## CHMP2A Charged multivesicular body protein 2A in Bos taurus

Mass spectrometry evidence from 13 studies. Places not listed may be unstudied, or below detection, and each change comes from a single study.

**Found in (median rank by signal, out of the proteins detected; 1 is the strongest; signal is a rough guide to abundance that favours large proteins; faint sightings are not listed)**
• myoblasts: #1400 of 4800 (1 study)
• 4-6 cell embryo: #870 of 1600 (1 study)
• blastocyst: #1000 of 2200 (2 studies, 980 to 1100)
• milk somatic cells: #900 of 1500 (1 study)
• embryo: #1000 of 1700 (1 study)
• 8-12 cell embryo: #1000 of 1600 (1 study)
• kidney: #1900 of 5200 (1 study)
• MDBK cells: #1700 of 3100 (1 study)
• MDBK cells (Bos taurus with Caprine alphaherpesvirus 1): #1700 of 3100 (1 study)
• granulosa cells: #2200 of 4100 (1 study)
• rumen epithelium: #1900 of 3000 (1 study)
• arcuate nucleus: #2500 of 4300 (1 study)

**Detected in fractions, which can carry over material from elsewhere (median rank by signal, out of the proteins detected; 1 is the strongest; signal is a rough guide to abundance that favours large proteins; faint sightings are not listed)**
• seminal plasma, extracellular vesicles: #310 of 1800 (1 study)
• rod outer segments, membranes: #440 of 2900 (1 study)
• uterine fluid, extracellular vesicles: #520 of 2100 (1 study)